**Mus musculus Iffo2 (Intermediate filament family orphan 2)**

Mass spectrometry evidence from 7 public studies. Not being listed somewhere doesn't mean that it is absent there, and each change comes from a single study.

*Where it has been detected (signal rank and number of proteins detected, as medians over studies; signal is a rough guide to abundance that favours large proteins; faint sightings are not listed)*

* Hepa 1-6 cells; #2800 of 7800 (1 study)
* paw skin; #3100 of 6900 (2 studies, 2700 to 3500)
* ML-1 cells; #4000 of 7000 (1 study)
* MH22a cells; #4300 of 6300 (1 study)

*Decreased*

* 200 nM halofuginone (5 h) vs untreated, in eIF2α A/A cells — mouse embryonic fibroblasts with non-phosphorylatable eIF2α (S51A, A/A) — 1.5x (n=2)
* 50 nM rapamycin (40 h) vs DMSO in Ctu1 knockout cells — mouse EPP2 pancreatic cancer cells with doxycycline-induced Cas9 — 1.7x (n=5)